# Serine/threonine-protein kinase 32C (STK32C), Homo sapiens

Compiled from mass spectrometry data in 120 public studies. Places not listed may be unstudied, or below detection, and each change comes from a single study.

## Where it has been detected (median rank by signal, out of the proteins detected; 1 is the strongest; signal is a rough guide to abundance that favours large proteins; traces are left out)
olfactory bulb; rank 750 of 3300 (1 study)
CA1 region of hippocampus; rank 1000 of 5300 (1 study)
perirhinal cortex; rank 1000 of 4900 (1 study)
entorhinal cortex; rank 1100 of 4800 (1 study)
premotor cortex; rank 1300 of 3700 (1 study)
substantia nigra; rank 1600 of 5000 (2 studies, 1400 to 1700)
dentate gyrus; rank 1600 of 4900 (1 study)
temporal cortex; rank 1800 of 4800 (2 studies, 1600 to 1900)
prefrontal cortex; rank 2300 of 8500 (1 study)
hippocampus; rank 1700 of 4200 (3 studies, 1100 to 1700)
cerebral cortex; rank 1800 of 4600 (4 studies, 1200 to 2100)
white matter; rank 2200 of 6900 (1 study)
TEX cells; rank 2300 of 6800 (1 study)
amygdala; rank 1200 of 1700 (1 study)
occipital cortex; rank 1800 of 3800 (1 study)
middle temporal gyrus; rank 1800 of 3200 (1 study)
brain; rank 2100 of 4500 (4 studies, 1600 to 3900)
cortical organoids; rank 2600 of 6100 (1 study)
iPSC-derived cortical neurons; rank 2300 of 4600 (1 study)
sensorimotor cortex; rank 2000 of 3200 (1 study)
OE33 cells; rank 2400 of 4600 (2 studies, 1600 to 3300)
frontal cortex; rank 2200 of 3700 (3 studies, 1400 to 3000)
pancreatic cancer cells; rank 3100 of 7000 (2 studies, 2700 to 3500)
hippocampal graft (Homo sapiens with Mus musculus); rank 3200 of 7600 (1 study)
KM12L4a cells; rank 2800 of 5600 (1 study)
parietal cortex; rank 2300 of 3700 (1 study)
temporal lobe; rank 2500 of 3800 (1 study)
colon cancer cells; rank 3200 of 6100 (1 study)
TT cells; rank 3700 of 8100 (1 study)
PSN1 cells; rank 3900 of 8900 (1 study)
induced neurons; rank 3800 of 7600 (3 studies, 2900 to 3800)
iPSC-derived dopaminergic neurons; rank 4100 of 8800 (1 study)
NCI-H1975 cells; rank 3900 of 7900 (1 study)
MD55A3 cells; rank 4000 of 7700 (1 study)
LS180 cells; rank 4700 of 11000 (1 study)
SUM159PT cells; rank 3900 of 6800 (2 studies, 3000 to 4800)
iPSC-derived neurons; rank 4100 of 7500 (4 studies, 2600 to 5300)
Huh7 cells; rank 4800 of 9800 (3 studies, 4200 to 6000)
PANC-1 cells; rank 4400 of 8200 (2 studies)
MDA-MB-231 cells; rank 4700 of 9400 (3 studies, 3900 to 5400)
neutrophils; rank 3400 of 5000 (1 study)
A549 cells (Homo sapiens with Influenza A virus); rank 4600 of 8600 (1 study)
prostate cancer cells; rank 4900 of 9600 (1 study)
KM12SM cells; rank 4100 of 6700 (1 study)
cancer cell lines; rank 4100 of 6600 (1 study)
SKOV3-IP1 cells; rank 4100 of 6300 (1 study)
HUVEC-CS cells; rank 4000 of 5900 (1 study)
colorectal cancer organoids; rank 4200 of 6400 (1 study)
ME-1 cells; rank 4000 of 5800 (1 study)
HCT116 cells; rank 5000 of 9000 (3 studies, 4800 to 5900)
HEK293 cells; rank 5000 of 9000 (2 studies, 3200 to 6700)
exocrine pancreas; rank 4300 of 6700 (1 study)
SNU-C5 cells (Homo sapiens with Escherichia coli); rank 5000 of 9100 (1 study)
SNU-C5 cells; rank 4800 of 8000 (1 study)
Huh7 cells (Homo sapiens with MERS coronavirus); rank 4400 of 6900 (1 study)
PC-3 cells; rank 4900 of 8300 (2 studies, 3900 to 5900)
SW620 cells; rank 4500 of 6800 (2 studies, 4400 to 4500)
KM12C cells; rank 4500 of 6800 (1 study)
SW480 cells; rank 4800 of 7700 (2 studies, 4300 to 5200)
22Rv1 cells; rank 4700 of 7300 (1 study)
VCaP cells; rank 4600 of 7100 (1 study)
GP2d cells; rank 4600 of 6700 (1 study)
microglia; rank 4800 of 7200 (1 study)
SH-SY5Y cells; rank 5500 of 9400 (4 studies, 4400 to 6100)
induced pluripotent stem cells; rank 5400 of 8800 (2 studies, 5300 to 5500)
Merkel cell carcinoma xenograft tumor (Homo sapiens with Mus musculus); rank 6000 of 11000 (1 study)
HT-1080 cells; rank 5400 of 8900 (1 study)
HEK293T cells; rank 5400 of 8900 (2 studies, 5000 to 5900)
A549 cells; rank 5100 of 7500 (5 studies, 2800 to 5600)
MV4-11 cells; rank 5100 of 7400 (1 study)
MCF-7 cells; rank 5300 of 7800 (1 study)
1321N1 cells; rank 6300 of 11000 (1 study)
HAP1 cells; rank 5600 of 8400 (3 studies, 4700 to 5800)
HMC3 cells; rank 5500 of 8200 (1 study)
LNCaP cells; rank 5900 of 8800 (1 study)
COR-L24 cells; rank 5800 of 8500 (1 study)
MIA PaCa-2 cells; rank 6000 of 8600 (1 study)

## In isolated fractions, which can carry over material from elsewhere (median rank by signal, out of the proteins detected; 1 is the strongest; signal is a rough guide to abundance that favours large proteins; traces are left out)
cerebral cortex, insoluble fraction; rank 360 of 1200 (1 study)
angular gyrus, sarkosyl-insoluble fraction; rank 1300 of 7500 (1 study)

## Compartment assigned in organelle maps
cytosol; HEK293 cells, SGBS adipocytes, SGBS preadipocytes

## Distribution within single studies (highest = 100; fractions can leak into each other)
HCC1937 cells 100, HCC1569 cells 94, BT-549 cells 70, HCC1187 cells 63, down to SK-BR-3 cells 37
HCC38 cells 100, SUM149PT cells 76, HCC1143 cells 76, MCF7 cells 73, down to T47D cells 40
HCC2157 cells 100, MDA-MB-231 cells 93, MDA-MB-453 cells 75, HCC1937 cells 67, down to SUM185PE cells 44
HAL-01 cells 100, P30-OHKUBO cells 96, LC4-1 cells 73, CCRF-HSB-2 cells 63, down to SUP-B15 cells 6
TT cells 100, COR-L24 cells 29, KYSE-270 cells 5
NCI-H1975 cells 100, NCI-H2030 cells 30, MCF7 cells 29, SK-MEL-2 cells 19, down to SK-MEL-147 cells 13

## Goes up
cortical organoids (IDMA medium) vs undifferentiated iPSCs [10-week cortical organoids differentiated from human induced pluripotent stem cells vs human induced pluripotent stem cells (UCLiOO017-A-1 line)]: quantified only in IDMA organoid (n=3)
cortical organoids (BrainPhys medium) vs undifferentiated iPSCs [10-week cortical organoids differentiated from human induced pluripotent stem cells vs human induced pluripotent stem cells (UCLiOO017-A-1 line)]: quantified only in BrainPhys organoid (n=3)
14 days of differentiation (PBS) vs undifferentiated [human neural stem cells differentiated in culture for 14 days vs human neural stem cells in culture]: 2.5-fold (n=3)
gefitinib-resistant HCC827/GR vs parental HCC827 [human HCC827 lung adenocarcinoma cells]: 3.1-fold (n=3)
replicative senescent vs proliferative, both ATP-supplemented [NP-40-soluble fraction of human IMR90 lung fibroblasts]: 1.7-fold (n=4)
serum starvation (0.01% FBS, 1 day) vs complete medium [proliferative early-passage human IMR90 lung fibroblasts]: 1.8-fold (n=3)
Ngn2-induced neurons (18 days) vs hiPSCs [human hiPSC-derived Ngn2-induced neurons vs human hiPSCs]: 5.5-fold (n=2)
day 7 of neuronal induction vs undifferentiated iPSCs [human iPSC-derived cells carrying doxycycline-inducible NGN2, cultured feeder-free]: 14-fold (n=3)
day 14 of neuronal induction vs undifferentiated iPSCs [human iPSC-derived cells carrying doxycycline-inducible NGN2, cultured feeder-free]: 17-fold (n=3)
day 3 of neuronal differentiation vs undifferentiated iPSCs [human KOLF2.1J iPSCs differentiated into neurons in culture]: 1.6-fold (n=5)
day 7 of neuronal differentiation vs undifferentiated iPSCs [human KOLF2.1J iPSCs differentiated into neurons in culture]: 2.4-fold (n=5)
day 10 of neuronal differentiation vs undifferentiated iPSCs [human KOLF2.1J iPSCs differentiated into neurons in culture]: 4-fold (n=5)
day 14 of neuronal differentiation vs undifferentiated iPSCs [human KOLF2.1J iPSCs differentiated into neurons in culture]: 4-fold (n=5); this study has 2 more such comparisons
day 15 of differentiation vs day 0, wild type [human LUHMES cells differentiated towards neurons in culture]: 4-fold (n=3)
long-term estrogen-deprived (LTED) cells in their own estrogen-free medium vs parental cells in normal medium [human MCF7 breast cancer cells]: 1.6-fold (n=3)
day 8 vs day 0 of neuronal induction, 2D culture [human ReNcell neural stem cells differentiated into neurons]: 1.5-fold (n=2)
day 18 vs day 0 of neuronal induction, 2D culture [human ReNcell neural stem cells differentiated into neurons]: 3.4-fold (n=2)
day 8 vs day 0 of neuronal induction, 3D culture [human ReNcell neural stem cells differentiated into neurons]: 1.7-fold (n=2)
day 18 vs day 0 of neuronal induction, 3D culture [human ReNcell neural stem cells differentiated into neurons]: 2.1-fold (n=2)
day 90 vs day 60 [intact dorsal forebrain-enriched telencephalic organoids grown from human H9 embryonic stem cells]: 1.4-fold (n=3)

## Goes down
differentiated cells vs stem cells [differentiated epithelial cells of human colon organoids grown in vitro vs stem cells of human colon organoids grown in vitro]: 1.8-fold (n=3)
SARS-CoV infection (48 h) vs mock [human Huh7 hepatoma cells]: 1.4-fold (n=3)
DMAG-17 (3 days) vs untreated [proliferative early-passage human IMR90 lung fibroblasts]: quantified only in untreated (n=3)
squamous cell carcinoma vs adenocarcinoma [early-stage non-small cell lung cancer tumours]: 1.3-fold (n=32)
radioresistant vs parental (radiosensitive) [human MDA-MB-231 triple-negative breast cancer cells]: quantified only in parental (n=3)
E14 (1 µM, 18 h) vs DMSO [human MM.1S multiple myeloma cells]: 2.1-fold (n=4)
Parkinson's disease vs aged controls without neurological disease [prefrontal cortex grey matter (Brodmann area 9) of adult men]: 2.9-fold (n=14)
10 µM TBBPA vs DMSO (8 days) [in vitro differentiated human SGBS adipocytes]: 1.8-fold (n=4)

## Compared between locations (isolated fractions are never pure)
density fraction 4 (endo-lysosomal-enriched EVs) vs fraction 1 (plasma membrane-enriched EVs) [extracellular vesicles isolated by density gradient from postmortem brain tissue of individuals with Alzheimer's disease]: 3.2-fold higher (n=8)
membrane/organelle fraction vs cytosol, resting cells [Homo sapiens CD4+ T cells]: 1.7-fold lower (n=3)

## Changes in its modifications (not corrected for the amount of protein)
S10 phosphorylation (Q86UX6): monkeypox virus infection (12 h) vs mock [human foreskin fibroblast HFF-1 cells]: 3.4-fold higher (n=5)
S10 phosphorylation (Q86UX6): 2 µM rosiglitazone vs solvent control [differentiated human SGBS adipocytes at day 12]: 21-fold higher (n=4)
S15 phosphorylation (Q86UX6): 2 µM rosiglitazone vs solvent control [differentiated human SGBS adipocytes at day 12]: 21-fold higher (n=4)
S18 phosphorylation (Q86UX6): CT45 siRNA vs control siRNA, untreated [human 59M ovarian cancer cells]: 2.2-fold lower (n=4)
S18 phosphorylation (Q86UX6): 10% serum (10 min) vs untreated [human DLD-1 cells]: 9.9-fold lower (n=4)
S18 phosphorylation (Q86UX6): 10% serum (10 min) vs untreated [human HaCaT cells]: 4.1-fold lower (n=4)
S18 phosphorylation (Q86UX6): monkeypox virus infection (12 h) vs mock [human foreskin fibroblast HFF-1 cells]: 3.4-fold higher (n=5)
S18 phosphorylation (Q86UX6): 10% serum (10 min) vs untreated [human ML-1 cells]: 2-fold lower (n=4)
S18 phosphorylation (Q86UX6): 2 µM rosiglitazone vs solvent control [differentiated human SGBS adipocytes at day 12]: 5.2-fold higher (n=4)
S18 phosphorylation (Q86UX6): differentiated adipocytes (solvent) vs preadipocytes [differentiated human SGBS adipocytes at day 12 vs human SGBS preadipocytes]: 4.1-fold higher (n=4)
S18 phosphorylation (Q86UX6): LB-100 (4 µM, 12 h) vs untreated [human SW-480 colorectal adenocarcinoma cells]: 1.7-fold lower (n=4)
S407 phosphorylation (Q86UX6): brigatinib (2.5 µM, 24 h) vs untreated [human OVCAR-8 ovarian cancer cells]: 2.9-fold lower (n=3)
S71 phosphorylation (Q86UX6): 10% serum (10 min) vs untreated [human BT-474 cells]: 3.4-fold lower (n=4)
S71 phosphorylation (Q86UX6): 10% serum (10 min) vs untreated [human ML-1 cells]: 1.9-fold lower (n=4)